**Bromodomain-containing protein 1 (Brd1), Mus musculus**

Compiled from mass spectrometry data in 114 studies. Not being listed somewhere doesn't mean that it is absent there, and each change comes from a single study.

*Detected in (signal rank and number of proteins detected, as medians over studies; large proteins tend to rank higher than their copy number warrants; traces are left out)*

* MIN6 cells | no. 1100 of 8300 (1 study)
* stomach | no. 1700 of 7700 (1 study)
* E0771 cells | no. 2000 of 6000 (1 study)
* pluripotent stem cells | no. 2300 of 7000 (1 study)
* posterior presomitic mesoderm | no. 2500 of 7800 (1 study)
* cerebral microvessels | no. 1500 of 2300 (1 study)
* blood progenitor cells | no. 3100 of 8300 (1 study)
* J774A.1 cells | no. 2600 of 5900 (1 study)
* intestinal crypts | no. 2200 of 4100 (1 study)
* ovary | no. 3000 of 7900 (1 study)
* Neuro-2a cells | no. 2900 of 7200 (2 studies, 2700 to 3200)
* spermatogonia | no. 2400 of 4600 (1 study)
* T cells | no. 2700 of 6100 (3 studies, 2100 to 3100)
* CD4+ T cells | no. 3000 of 7200 (4 studies, 1400 to 4500)
* Th2 cells | no. 3000 of 7200 (2 studies, 2900 to 3100)
* glomeruli | no. 3500 of 9700 (1 study)
* lymph node T cells | no. 3000 of 7000 (1 study)
* Th17 cells | no. 2800 of 6000 (1 study)
* induced regulatory T cells | no. 2300 of 3800 (1 study)
* spleen B cells | no. 3000 of 5900 (2 studies, 2600 to 3400)
* activated B cells | no. 3500 of 7800 (2 studies, 2900 to 4000)
* microglia | no. 3400 of 7400 (3 studies, 2900 to 3900)
* B16-F10 cells | no. 3500 of 7400 (1 study)
* cortical neurons | no. 3400 of 6600 (2 studies, 2700 to 4100)
* embryonic stem cells | no. 3100 of 5600 (10 studies, middle half 2600 to 3600)
* fibroblasts | no. 3800 of 7900 (1 study)
* thymus | no. 3800 of 8000 (1 study)
* T-cell blasts | no. 2800 of 4100 (1 study)
* neocortex | no. 3100 of 5100 (1 study)
* LLC cells | no. 3200 of 5500 (1 study)
* BMA3.1A7 cells | no. 3300 of 5500 (1 study)
* activated splenocytes | no. 3100 of 5000 (1 study)
* CD8+ T cells | no. 3600 of 6700 (6 studies, 2800 to 4500)
* AML cells | no. 3300 of 5600 (1 study)
* lung | no. 4300 of 9100 (3 studies, 3800 to 4400)
* retinal progenitor cells | no. 3100 of 4700 (1 study)
* kidney glomerulus | no. 4300 of 8800 (1 study)
* glomerulus | no. 3900 of 7400 (2 studies, 3700 to 4200)
* hepatoma cells | no. 4300 of 8600 (1 study)
* bone marrow inflammatory monocytes | no. 3800 of 6700 (1 study)
* cytotoxic T cells | no. 3900 of 6800 (3 studies, 3700 to 4100)
* embryonic fibroblasts | no. 4300 of 8200 (3 studies, 3300 to 5700)
* ML-1 cells | no. 4000 of 7000 (1 study)
* B cells | no. 4000 of 6800 (2 studies, 3200 to 4700)
* spinal cord macrophages | no. 4400 of 8400 (1 study)
* mIMCD-3 cells | no. 3500 of 5100 (2 studies, 3200 to 3700)
* BV-2 cells | no. 3800 of 6100 (2 studies, 3500 to 4100)
* gastruloids | no. 3500 of 5000 (1 study)
* bone marrow-derived macrophages | no. 4500 of 8000 (2 studies, 4000 to 5000)
* IMG microglial cells | no. 4500 of 7700 (2 studies, 4300 to 4700)
* testis | no. 4700 of 8400 (1 study)
* NIH-3T3 cells | no. 4300 of 6800 (1 study)
* γδT17 cells | no. 4100 of 6100 (1 study)
* cerebellum | no. 4000 of 6000 (1 study)
* muscle stem cells | no. 4400 of 6900 (1 study)
* blood myeloid cells | no. 4200 of 6000 (1 study)
* hematopoietic progenitor cells | no. 4400 of 6600 (1 study)
* primary neurons | no. 5300 of 9200 (1 study)
* somites | no. 4900 of 7500 (1 study)
* small intestine | no. 4700 of 6900 (1 study)
* liver | no. 4900 of 7200 (1 study)
* hippocampal neurons | no. 5200 of 8000 (1 study)
* anterior presomitic mesoderm | no. 5100 of 7500 (1 study)
* striatum | no. 5700 of 8800 (1 study)
* colon | no. 6000 of 9400 (2 studies, 5600 to 6500)
* kidney | no. 5900 of 8700 (2 studies, 4600 to 7300)
* brain | no. 6500 of 9400 (1 study)

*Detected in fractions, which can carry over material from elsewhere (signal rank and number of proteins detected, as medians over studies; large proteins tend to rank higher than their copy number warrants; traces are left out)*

* pluripotent stem cells, chromatin | no. 560 of 5600 (1 study)
* embryonic stem cells, chromatin | no. 510 of 4200 (3 studies, 480 to 600)
* forebrain excitatory neurons, nucleus | no. 530 of 2100 (1 study)
* embryonic stem cells, nucleus | no. 670 of 3100 (1 study)
* early differentiated embryonic stem cells, chromatin | no. 1100 of 4200 (1 study)
* C2C12 cells, nucleus | no. 1700 of 5800 (1 study)

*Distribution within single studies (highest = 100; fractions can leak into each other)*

* microglia 100, cultured microglia 10, BV-2 cells 9
* fractions of neural stem cells: nucleus 100, whole 7

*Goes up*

* L-carnitine vs none, both under mTOR inhibitor for 5 days [single pre-implantation mouse embryos]: 2-fold (n=4)
* CYLD-deficient vs wild-type, day 4 of reprogramming [mouse embryonic fibroblasts and early iPSC colonies during reprogramming with Yamanaka factors]: 1.5-fold (n=3)
* E15.5 vs E14 [neocortex lysate of CD-1 mice]: 1.6-fold (n=3)

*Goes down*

* LPS + IL-4 stimulation vs naive [primary B cells from mouse lymph nodes, activated in culture]: 2.4-fold (n=3)
* anti-IgM (40 h) vs naive [B cells purified from lymph nodes of adult C57BL/6 mice]: 1.9-fold (n=3)
* anti-IgM + anti-CD40 (40 h) vs naive [B cells purified from lymph nodes of adult C57BL/6 mice]: 2-fold (n=3)
* anti-IgM + anti-CD40 + IL-4 (40 h) vs naive [B cells purified from lymph nodes of adult C57BL/6 mice]: 1.5-fold (n=3)
* 48 h of epiblast-like cell induction vs untreated [mouse embryonic stem cells (E14TG2a) differentiated towards epiblast-like cells]: 1.9-fold (n=4)
* epiblast-like stem cells (72 h) vs 2iL ground state [mouse E14Tg2a embryonic stem cells]: 2.1-fold (n=3)
* 2iL to serum/LIF for 1 day vs 2iL [mouse E14Tg2a embryonic stem cells]: 1.6-fold (n=3)
* 2iL to serum/LIF for 3 days vs 2iL [mouse E14Tg2a embryonic stem cells]: 2.2-fold (n=3)
* 2iL to serum/LIF for 7 days vs 2iL [mouse E14Tg2a embryonic stem cells]: 1.7-fold (n=3)
* epiblast-like cells (48 h differentiation) vs naive embryonic stem cells, both wild type [epiblast-like cells differentiated for 48 h from mouse J1 embryonic stem cells vs naive mouse J1 embryonic stem cells cultured in 2i/LIF]: 2-fold (n=3)
* 48 h vs 0 h [mouse embryonic stem cell-derived gastruloids]: 2.1-fold (n=3)
* 72 h vs 0 h [mouse embryonic stem cell-derived gastruloids]: 1.5-fold (n=3)
* LPS (24 h) vs untreated, in wild type cells [immortalized adult-derived mouse microglial (IMG) cells]: 1.6-fold (n=3)
* LPS (100 ng/ml, 24 h) vs untrained [macrophages differentiated in culture from mouse Hoxb8 progenitors with M-CSF]: 1.9-fold (n=4)
* poly(I:C) (10 µg/ml, 24 h) vs untrained [macrophages differentiated in culture from mouse Hoxb8 progenitors with M-CSF]: 2.1-fold (n=4)
* IL-4 vs untreated [cultured primary mouse mast cells]: 1.6-fold (n=4)
* IgE and IL-4 vs untreated [cultured primary mouse mast cells]: 2.6-fold (n=4)
* IL-4 and IL-33 vs untreated [cultured primary mouse mast cells]: 1.9-fold (n=4)
* IgE, IL-4 and IL-33 vs untreated [cultured primary mouse mast cells]: 2.4-fold (n=4)
* beta-cell Vps41 knockout vs floxed control [pancreatic islets of female mice]: 1.6-fold (n=3)
* LPS vs untreated, in ROSA control knockout cells [RAW264.7-Dox-Cas9 mouse macrophage cells with Cas9 induced by doxycycline]: 1.6-fold (n=3)

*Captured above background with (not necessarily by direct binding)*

* H3K9me3-targeted ProtA-Turbo vs IgG-targeted control, in Suv39h wild-type cells [streptavidin pull-downs after antibody-targeted ProtA-Turbo biotinylation in mouse embryonic stem cells]: 2.5-fold (n=2)

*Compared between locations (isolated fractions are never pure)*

* RFP-positive vs reporter-negative cells [FACS-sorted cells from mouse embryonic stem cell-derived gastruloids]: 1.5-fold higher (n=3)
* nucleus vs whole cell input [mouse neural stem cells]: 13-fold higher (n=4)

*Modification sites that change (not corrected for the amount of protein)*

* S1052 and/or S1055 phosphorylation (G5E8P1): dexamethasone vs untreated, both unstimulated [mouse 3T3-L1 adipocytes differentiated in culture]: 1.7-fold lower (n=4)
* S803 phosphorylation (G5E8P1): Ybx1 shRNA knockdown vs non-targeting shRNA [mouse Ba/F3 pro-B cells expressing JAK2 V617F]: 1.6-fold higher (n=4)
* S814 phosphorylation (G5E8P1): HBSS starvation (1 h) vs fed DMEM, in ULK1-re-expressing cells [ULK1/ULK2 double knockout mouse embryonic fibroblasts]: 2.2-fold higher (n=5)
* S814 phosphorylation (G5E8P1): 450 mOsm/l medium vs 350 mOsm/l control, both at 37 °C [quiescent primary lung fibroblasts from mice, grown to confluence in culture]: 1.6-fold lower (n=2)
* S852 phosphorylation (G5E8P1): HBSS starvation (1 h) vs fed DMEM, in ULK1-re-expressing cells [ULK1/ULK2 double knockout mouse embryonic fibroblasts]: 2.4-fold lower (n=5)
* T804 phosphorylation (G5E8P1): insulin (100 nM, 10 min) vs no insulin, in MPQ-treated cells [mouse 3T3-L1 adipocytes differentiated in culture]: quantified only in MPQ insulin (n=4)
* T804 phosphorylation (G5E8P1): Ybx1 shRNA knockdown vs non-targeting shRNA [mouse Ba/F3 pro-B cells expressing JAK2 V617F]: 1.6-fold higher (n=4)
* T885 phosphorylation (G5E8P1): Ybx1 shRNA knockdown vs non-targeting shRNA [mouse Ba/F3 pro-B cells expressing JAK2 V617F]: 2.5-fold lower (n=4)